**Free fatty acids in purified spinal cord myelin from postnatal day 21 wild-type mice**

Myelin was isolated by subcellular fractionation from the lumbosacral spinal cord of wild-type mice at postnatal day 21, an age when spinal cord myelination is still under way. Free fatty acids were measured with a targeted LC-MS/MS panel. These animals serve as controls for mice lacking the protease-activated receptors PAR1 or PAR2, which are studied for their role in spinal cord injury.

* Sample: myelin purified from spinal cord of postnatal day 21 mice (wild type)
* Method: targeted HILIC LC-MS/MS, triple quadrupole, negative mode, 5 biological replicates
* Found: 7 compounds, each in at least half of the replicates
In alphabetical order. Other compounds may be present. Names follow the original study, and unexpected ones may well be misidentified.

* Arachidonic acid
* DHA
* EPA
* Oleic acid
* Palmitic acid
* Palmitoleic acid
* Stearic acid

A small targeted panel of common saturated, monounsaturated and polyunsaturated fatty acids is reported, and the list is not ranked by amount. Arachidonic acid, DHA and EPA appear alongside palmitic, stearic and oleic acid.